## POLE2 (DNA polymerase epsilon subunit 2), Homo sapiens

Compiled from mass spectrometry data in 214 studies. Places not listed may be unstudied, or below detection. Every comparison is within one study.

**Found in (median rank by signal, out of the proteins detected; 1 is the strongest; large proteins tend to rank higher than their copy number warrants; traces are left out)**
• oral squamous cell carcinoma: rank 250 of 4600 (1 study)
• Merkel cell carcinoma xenograft tumor (Homo sapiens with Mus musculus): rank 2600 of 11000 (1 study)
• hCMEC/D3 cells: rank 1600 of 3200 (1 study)
• colon cancer cells: rank 2500 of 6100 (1 study)
• OCI-Ly1 cells: rank 2900 of 7900 (1 study)
• LM2 cells: rank 2900 of 7400 (1 study)
• cervical squamous cell carcinoma cells: rank 2700 of 6300 (1 study)
• A673 cells: rank 2700 of 6300 (1 study)
• U2OS cells: rank 3100 of 8000 (5 studies, 2900 to 5700)
• SCaBER cells: rank 2700 of 5400 (1 study)
• K029A cells: rank 3000 of 6300 (1 study)
• T-ALL cells: rank 3300 of 7500 (1 study)
• SUM159PT cells: rank 3100 of 6400 (1 study)
• Flp-In T-REx 293 cells: rank 3500 of 8300 (1 study)
• lymphoma cell lines: rank 3900 of 9100 (1 study)
• HEK293T cells: rank 3500 of 7300 (17 studies, middle half 2900 to 4000)
• KYSE-270 cells: rank 3800 of 8300 (1 study)
• TIG-3 cells: rank 3500 of 6700 (1 study)
• NALM-6 cells: rank 3900 of 8100 (1 study)
• MIA PaCa-2 cells: rank 3800 of 7800 (2 studies, 3500 to 4000)
• Ramos cells: rank 3600 of 6800 (1 study)
• trophectoderm-like cells: rank 4000 of 8600 (1 study)
• induced pluripotent stem cells: rank 3800 of 7900 (7 studies, 3100 to 4600)
• MDA-MB-468 cells: rank 4500 of 11000 (1 study)
• COR-L24 cells: rank 4100 of 8500 (1 study)
• WaGa cells (Homo sapiens with Merkel cell polyomavirus): rank 2900 of 4200 (1 study)
• renal proximal tubular epithelial cells (Homo sapiens with BK polyomavirus): rank 3900 of 7500 (1 study)
• GP2d cells: rank 3500 of 6200 (1 study)
• A549 cells (Homo sapiens with Human adenovirus C serotype 5): rank 3400 of 5600 (1 study)
• MFM223 and MDA-MB-231 cells: rank 3800 of 6900 (1 study)
• NCI-H2030 cells: rank 3700 of 6500 (2 studies, 2900 to 4500)
• 143B cells: rank 3100 of 4500 (1 study)
• QBI-293 cells: rank 3900 of 7000 (1 study)
• K562 cells: rank 3900 of 7000 (14 studies, middle half 3600 to 4600)
• renal proximal tubular epithelial cells: rank 4100 of 7500 (1 study)
• D283 Med cells: rank 4600 of 9600 (1 study)
• HAP1 cells: rank 4000 of 7100 (8 studies, middle half 3300 to 4200)
• cancer cell lines: rank 4100 of 7300 (1 study)
• vertebra bone marrow: rank 3500 of 5400 (1 study)
• RC-K8 cells: rank 4200 of 7800 (1 study)
• 1321N1 cells: rank 5000 of 11000 (1 study)
• THP-1 cells: rank 3700 of 5900 (1 study)
• pelvis bone marrow: rank 3600 of 5500 (1 study)
• HEK293 cells: rank 4200 of 7100 (17 studies, middle half 3600 to 4600)
• HUVEC-CS cells: rank 3800 of 5900 (1 study)
• HCT116 cells: rank 4100 of 7000 (12 studies, middle half 3500 to 4700)
• OV81.2 cells: rank 4200 of 7200 (1 study)
• Ewing sarcoma xenograft tumors (Homo sapiens with Mus musculus): rank 3700 of 5600 (1 study)
• MOLT-4 cells: rank 4000 of 6100 (1 study)
• A2780 cells: rank 4400 of 7600 (2 studies, 3600 to 5300)
• HaCaT cells (Homo sapiens with Human alphaherpesvirus 1): rank 4100 of 6600 (1 study)
• RKO cells: rank 4400 of 7400 (1 study)
• DU145 cells: rank 4100 of 6200 (2 studies, 3700 to 4500)
• SK-MEL-2 cells: rank 4700 of 8000 (1 study)
• SW620 cells: rank 4300 of 6800 (1 study)
• A431 cells: rank 4700 of 8000 (2 studies, 4200 to 5100)
• BLM cells: rank 4600 of 7700 (1 study)
• SK-N-BE(2) cells: rank 4600 of 7600 (1 study)
• embryonic stem cells: rank 4800 of 8100 (4 studies, 4500 to 5000)
• A549 cells: rank 4800 of 8000 (5 studies, 4300 to 6400)
• HEK293 Flp-In cells: rank 4900 of 8400 (1 study)
• U937 cells: rank 4500 of 6800 (2 studies, 4300 to 4600)
• iPSC-derived cardiomyocytes: rank 5000 of 8600 (2 studies, 4200 to 5800)
• Flp-In 293 cells: rank 4700 of 7700 (1 study)
• PC-3 cells: rank 4800 of 7700 (2 studies, 4200 to 5400)
• SW480 cells: rank 5100 of 8800 (2 studies, 4400 to 5800)
• A549 cells (Homo sapiens with Simian adenovirus Y25 with Severe acute respiratory syndrome coronavirus 2): rank 4400 of 6400 (1 study)
• SU.86.86 cells: rank 4900 of 7900 (1 study)
• A375 cells: rank 4700 of 7400 (2 studies, 3900 to 5500)
• LP-1 cells: rank 5000 of 8100 (1 study)
• PEO1 cells: rank 4400 of 6300 (1 study)
• Mast97 cells: rank 5200 of 8700 (1 study)
• U1 cells (Homo sapiens with Human immunodeficiency virus 1): rank 4400 of 6400 (1 study)
• SNU-C5 cells: rank 5000 of 8000 (1 study)
• HT-29 cells: rank 5300 of 9100 (3 studies, 4300 to 6800)
• SNU-C5 cells (Homo sapiens with Escherichia coli): rank 5300 of 9100 (1 study)
• HMC3 cells: rank 5100 of 8100 (2 studies, 4800 to 5300)
• prostate cancer cells: rank 5500 of 9600 (1 study)
• Huh7 cells (Homo sapiens with MERS coronavirus): rank 4700 of 6900 (1 study)
• NCI-H1568 cells: rank 4800 of 7200 (1 study)
• MAST109 cells: rank 5300 of 8700 (1 study)
• Jurkat cells: rank 5100 of 8100 (4 studies, 4800 to 6200)
• PANC-1 cells: rank 5200 of 8200 (2 studies, 4900 to 5400)
• MCF-7 cells: rank 5100 of 7800 (8 studies, middle half 4300 to 5200)
• NCI-H660 cells: rank 5600 of 9500 (1 study)
• NCI-H1975 cells: rank 5100 of 7900 (1 study)
• foreskin fibroblasts: rank 5500 of 9000 (1 study)
• LS180 cells: rank 6000 of 11000 (1 study)
• placenta barrier model: rank 4900 of 7200 (1 study)
• MDA-MB-231 cells: rank 5600 of 9300 (4 studies, 3800 to 6400)
• DAOY cells: rank 4900 of 7000 (1 study)
• hESC-derived organoids: rank 5000 of 7200 (1 study)
• A549 cells (Homo sapiens with Influenza A virus): rank 5400 of 8600 (1 study)
• T-REx-293 cells: rank 5600 of 8900 (1 study)
• embryoid bodies: rank 5000 of 7200 (1 study)
• BT-549 cells: rank 5100 of 7500 (1 study)
• CD4+ T cells: rank 5200 of 7700 (1 study)
• BE(2)-C cells: rank 5100 of 7400 (1 study)
• SEM cells: rank 5400 of 8100 (1 study)
• OPM-2 cells: rank 5400 of 8100 (1 study)
• urothelial cells (Homo sapiens with BK polyomavirus): rank 5200 of 7500 (1 study)
• SH-SY5Y cells: rank 5900 of 9400 (4 studies, 5800 to 6000)
• LPS141 cells: rank 5600 of 8200 (1 study)
• SK-MEL-147 cells: rank 5500 of 8000 (1 study)
• Huh7 cells: rank 6200 of 9800 (3 studies, 4500 to 6300)
• HaCaT cells: rank 5700 of 8400 (3 studies, 4100 to 6100)
• mobilized peripheral blood CD34+ cells: rank 5700 of 8300 (1 study)
• HepG2 cells: rank 5900 of 8900 (2 studies, 5300 to 6500)
• HT-1080 cells: rank 5700 of 8200 (1 study)
• SK-MEL-28 cells: rank 6800 of 11000 (1 study)

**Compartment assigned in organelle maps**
• nucleosol: HCC827 cells, MCF7 cells, NCI-H322 cells
• nucleus: NCI-H1975 cells, NCI-H2009 cells

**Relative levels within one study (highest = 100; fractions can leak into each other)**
• bone cancer cell lines 100, endometrium cancer cell lines 71, esophagus cancer cell lines 70, soft tissue cancer cell lines 66, down to kidney cancer cell lines 28
• MDA-MB-453 cells 100, MDA-MB-231 cells 59, BT-549 cells 56, HCC1599 cells 54, down to SUM185PE cells 43
• KYSE-270 cells 100, COR-L24 cells 82, SU.86.86 cells 42, TT cells 2

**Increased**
• 22Rv1 prostate cancer cells vs benign RWPE-1 cells, both in MEM [human 22Rv1 prostate cancer cells vs human RWPE-1 benign prostate epithelial cells]: 2.3-fold (n=3)
• EBV infection (2 days) vs uninfected [primary B cells isolated from human peripheral blood and cultured]: 2.5-fold (n=3)
• EBV infection (4 days) vs uninfected [primary B cells isolated from human peripheral blood and cultured]: 17-fold (n=3)
• EBV infection (7 days) vs uninfected [primary B cells isolated from human peripheral blood and cultured]: 13-fold (n=3)
• EBV infection (14 days) vs uninfected [primary B cells isolated from human peripheral blood and cultured]: 10-fold (n=3)
• EBV infection (28 days) vs uninfected [primary B cells isolated from human peripheral blood and cultured]: 8.1-fold (n=3)
• heat shock vs control [crude chromatin fraction of human HEK293 cells]: 2.7-fold (n=3)
• heat shock followed by recovery vs control [crude chromatin fraction of human HEK293 cells]: 1.7-fold (n=3)
• FLAG-UPF3A overexpression vs wild type [human HEK293 cells]: quantified only in UPF3A overexpression (n=4)
• iPSC 201B7 vs parental dermal fibroblasts [human induced pluripotent stem cells 201B7 vs human dermal fibroblasts HDF1388 in culture]: quantified only in iPSC (n=3)
• day 10 of neuronal differentiation vs undifferentiated iPSCs [human KOLF2.1J iPSCs differentiated into neurons in culture]: 13-fold (n=5)
• day 14 of neuronal differentiation vs undifferentiated iPSCs [human KOLF2.1J iPSCs differentiated into neurons in culture]: 9.5-fold (n=5)
• day 21 of neuronal differentiation vs undifferentiated iPSCs [human KOLF2.1J iPSCs differentiated into neurons in culture]: 23-fold (n=5)
• day 28 of neuronal differentiation vs undifferentiated iPSCs [human KOLF2.1J iPSCs differentiated into neurons in culture]: 6.8-fold (n=5)
• squamous cell carcinoma vs adenocarcinoma [early-stage non-small cell lung cancer tumours]: 1.4-fold (n=32)
• large cell carcinoma vs adenocarcinoma [early-stage non-small cell lung cancer tumours]: 1.5-fold (n=22)
• large cell neuroendocrine carcinoma vs adenocarcinoma [early-stage non-small cell lung cancer tumours]: 2.2-fold (n=10)
• long-term estrogen deprivation vs parental regular medium [human MCF7 breast cancer cells]: 1.5-fold (n=3)
• JNJ-64619178 plus indisulam (96 h) vs DMSO [human PSN1 pancreatic cancer cells]: 1.7-fold (n=8)
• MPP8 knockout vs non-targeting control [human SK-N-BE2 neuroblastoma cells expressing Cas9]: 1.6-fold (n=3)

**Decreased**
• riboflavin-deficient vs 1 µM riboflavin medium, 96 h [human A375 melanoma cells]: 1.7-fold (n=5)
• gefitinib (48 h) vs untreated, both with control siRNA [human A431 epidermoid carcinoma cells]: 1.3-fold (n=3)
• DZNep vs vehicle, mock-infected [human A549-ACE2 cells]: quantified only in mock vehicle (n=4)
• 20 µM E2 vs untreated [human BT474 breast cancer cells]: 2.4-fold (n=4)
• covalent PIN1 inhibitor CL41 vs DMSO [cultured human cells]: 1.5-fold (n=2)
• 14 days of differentiation (PBS) vs undifferentiated [human neural stem cells differentiated in culture for 14 days vs human neural stem cells in culture]: quantified only in undifferentiated (n=3)
• embryoid body differentiation vs undifferentiated stem cells [embryoid bodies differentiated from human HS980 embryonic stem cells vs human HS980 embryonic stem cells]: 1.5-fold (n=3)
• 5 µM FRB44 vs untreated [patient-derived GNS166 glioma stem cells cultured as adherent neural stem cell cultures]: quantified only in Control (n=4)
• IFNα2a vs untreated, in USP18 knockout [human HAP1 cells]: quantified only in KO (n=3)
• gefitinib-resistant HCC827/GR vs parental HCC827 [human HCC827 lung adenocarcinoma cells]: quantified only in HCC827 parental (n=3)
• CB039 (24 h) vs DMSO [human HCT-116 colon cancer cells]: 1.6-fold (n=4)
• auxin-induced UPF1 depletion (24 h) vs DMSO [human HCT116 cells with auxin-inducible degron-tagged UPF1]: 1.7-fold (n=4)
• chronic heat stress 39 °C for 1 day vs 37 °C, wild type [human HEK293T cells]: 1.6-fold (n=3)
• chronic heat stress 39 °C for 1 day vs 37 °C, Hsp90α knockout [human HEK293T cells]: 2.1-fold (n=3)
• chronic heat stress 39 °C for 4 days vs 37 °C, Hsp90α knockout [human HEK293T cells]: 1.6-fold (n=3)
• chronic heat stress 39 °C for 1 day vs 37 °C, Hsp90β knockout [human HEK293T cells]: 1.6-fold (n=3)
• narciclasine (24 h) vs DMSO [human HMC3 microglial cells]: 2.1-fold (n=3)
• RSL3 vs vehicle (DMSO) [human HT-1080 fibrosarcoma cells]: 1.4-fold (n=3)
• PHD2 and GSTP1 double knockout vs control [human HT29 colorectal cancer cells]: 2.3-fold (n=3)
• dengue virus 2 infection vs mock, in empty-vector control cells [human Huh7.5 hepatoma cells transduced with lentivirus]: 4.2-fold (n=5)
• replicative senescent vs proliferative, both ATP-supplemented [NP-40-insoluble fraction of human IMR90 lung fibroblasts]: 2.1-fold (n=4)
• replicative senescent vs proliferative [total lysate of human IMR90 lung fibroblasts]: 2.1-fold (n=4)
• Inflachromene (5 days) vs untreated [proliferative early-passage human IMR90 lung fibroblasts]: quantified only in untreated (n=3)
• serum starvation (0.01% FBS, 1 day) vs complete medium [proliferative early-passage human IMR90 lung fibroblasts]: quantified only in untreated (n=3)
• hydrogen peroxide (2 h, lysed 24 h later) vs untreated [proliferative early-passage human IMR90 lung fibroblasts]: quantified only in untreated (n=3)
• induced hepatocytes vs iPSCs, both control [induced hepatocytes differentiated from human iPSCs in culture vs human induced pluripotent stem cells]: quantified only in iPSC control (n=5)
• day 2 vs day 0 of neuronal differentiation [H9 human embryonic stem cells differentiating into induced neurons by NGN2 induction]: 1.3-fold (n=2)
• day 4 vs day 0 of neuronal differentiation [H9 human embryonic stem cells differentiating into induced neurons by NGN2 induction]: 1.9-fold (n=2)
• day 6 vs day 0 of neuronal differentiation [H9 human embryonic stem cells differentiating into induced neurons by NGN2 induction]: 2.3-fold (n=2)
• day 8 vs day 0 of neuronal differentiation [H9 human embryonic stem cells differentiating into induced neurons by NGN2 induction]: 2.7-fold (n=2); this study has 2 more such comparisons
• day 7 of neuronal induction vs undifferentiated iPSCs [human iPSC-derived cells carrying doxycycline-inducible NGN2, cultured feeder-free]: quantified only in iPSC (n=3)
• day 14 of neuronal induction vs undifferentiated iPSCs [human iPSC-derived cells carrying doxycycline-inducible NGN2, cultured feeder-free]: quantified only in iPSC (n=3)
• day 60 vs day 5 of maturation, wild type [human iPSC-derived cardiomyocytes]: quantified only in WT day 5 (n=3)
• day 60 vs day 5 of maturation, cTnC D65A mutant [human iPSC-derived cardiomyocytes]: quantified only in D65A day 5 (n=3)
• iPSC-derived endothelial cells (day 21) vs undifferentiated iPSCs [human iPSC-derived endothelial cells vs human induced pluripotent stem cells]: quantified only in iPSC (n=3)
• day 17 of differentiation vs day 0 [human induced pluripotent stem cells differentiated into keratinocytes in culture]: 2.1-fold (n=5)
• day 4 of differentiation vs day 0 iPSCs [human Ff-I01 iPSCs differentiated into hepatocyte-like cells in 2D culture]: 2.9-fold (n=2)
• day 7 of differentiation vs day 0 iPSCs [human Ff-I01 iPSCs differentiated into hepatocyte-like cells in 2D culture]: 3.1-fold (n=3)
• day 9 of differentiation vs day 0 iPSCs [human Ff-I01 iPSCs differentiated into hepatocyte-like cells in 2D culture]: 3.3-fold (n=3)
• day 11 of differentiation vs day 0 iPSCs [human Ff-I01 iPSCs differentiated into hepatocyte-like cells in 2D culture]: 4.9-fold (n=3); this study has 3 more such comparisons
• apical-out suspension culture vs Matrigel culture, both in differentiation medium for 6 days [human jejunal enteroids derived from adult stem cells]: quantified only in Matrigel enteroids (n=4)
• PMA vs untreated, in SNORD91A-inactivated cells [human K562 cells with SNORD91A gene inactivated]: quantified only in SNORD91A KO untreated (n=4)
• heat shock (0 h recovery) vs mock shock [NP-40-soluble proteins of human K562 cells]: 1.5-fold (n=3)
• heat shock (1 h recovery) vs mock shock [NP-40-soluble proteins of human K562 cells]: 1.4-fold (n=3)
• heat shock (2 h recovery) vs mock shock [NP-40-soluble proteins of human K562 cells]: 1.3-fold (n=3)
• LNCaP prostate cancer cells vs benign RWPE-1 cells, both in MEM [human LNCaP prostate cancer cells vs human RWPE-1 benign prostate epithelial cells]: 1.8-fold (n=3)
• 10 nM R1881 vs ethanol vehicle [human LNCaP cells grown in charcoal-stripped serum medium]: quantified only in vehicle (n=3)
• compound T (48 h) vs DMSO [human LNCaP cells]: 1.7-fold (n=3)
• day 15 of differentiation vs day 0, wild type [human LUHMES cells differentiated towards neurons in culture]: quantified only in WT day 0 (n=3)
• STARD7 shRNA knockdown vs control shRNA [human MCF7 breast cancer cells]: 2.4-fold (n=3)
• palbociclib (7 days) vs DMSO, in serum-containing medium [human MDA-MB-231 breast cancer cells]: 3.1-fold (n=2)
• palbociclib (7 days) vs DMSO, serum-free medium for the last 24 h [human MDA-MB-231 breast cancer cells]: 2.9-fold (n=3)
• radioresistant vs parental (radiosensitive) [human MDA-MB-231 triple-negative breast cancer cells]: 3.6-fold (n=3)
• palbociclib (24 h) vs DMSO [human MM.1S multiple myeloma cells]: 1.5-fold (n=2)
• doxycycline-induced CDS2 knockout vs DMSO vehicle [human OMM2.5 uveal melanoma cells expressing Cas9 with a doxycycline-inducible CDS2 sgRNA]: 2.5-fold (n=3)
• RMC-7977 (168 h) vs DMSO [human PANC-1 pancreatic cancer cells]: 2.5-fold (n=3)
• 5 uM brequinar (7 days) vs DMSO [human PaTu-8902 pancreatic cancer cells]: 1.4-fold (n=3)
• compound T (48 h) vs DMSO [human PC3 cells]: 3.9-fold (n=3)
• differentiated vs undifferentiated, wild type [human SH-SY5Y neuroblastoma cells]: 3-fold (n=3)
• CDS2 knockout vs control sgRNA [human SK-MEL-2 melanoma cells]: 1.8-fold (n=4)
• acidic pH 6.4 vs pH 7.4, both in hypoxia [human SW1222 colorectal cancer cells]: 1.6-fold (n=3)
• Nutlin-3a (24 h) vs DMSO, in parental cells [human U2OS osteosarcoma cells]: 1.5-fold (n=10)
• Nutlin-3a (24 h) vs DMSO, in RFX7 knock-out cells [human U2OS osteosarcoma cells]: 1.9-fold (n=10)
• TA shRNA knockdown vs no knockdown, both with doxycycline for 9 days [human WaGa Merkel cell carcinoma cells]: quantified only in control (n=3)

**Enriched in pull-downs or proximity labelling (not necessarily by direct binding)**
• PIH1D1 BioID vs EGFP BioID, with FBS [streptavidin pull-downs of BioID-labelled proteins from human Flp-In T-REx 293 cells]: quantified only in PIH1D1 FBS (n=3)
• IQGAP3 promoter region 1 DNA pull-down vs control pull-down [biotinylated DNA pull-downs from nuclear extracts of human glioblastoma stem cells]: 17-fold (n=2)
• IQGAP3 promoter region 2 DNA pull-down vs control pull-down [biotinylated DNA pull-downs from nuclear extracts of human glioblastoma stem cells]: 22-fold (n=2)
• Flag-YTHDC1 pull-down vs empty vector pull-down [anti-FLAG pull-downs from human HEK293T cells]: quantified only in YTHDC1 WT (n=3)
• TurboID-TRIM52 pull-down vs TurboID-EGFP pull-down, both with epoxomicin [streptavidin pull-downs of biotinylated proteins from human RKO cells expressing TurboID-TRIM52 vs streptavidin pull-downs of biotinylated proteins from human RKO cells expressing TurboID-EGFP]: 3.6-fold (n=3)

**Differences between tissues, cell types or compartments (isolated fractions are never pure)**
• foreskin fibroblasts vs H9 embryonic stem cells [Homo sapiens]: 1.4-fold lower (n=3)
• nuclear fraction vs cytoplasmic fraction [Homo sapiens HEK293F cells]: 3.7-fold higher (n=4)
• nucleus vs whole cell input [human neural stem cells]: 1.6-fold higher (n=4)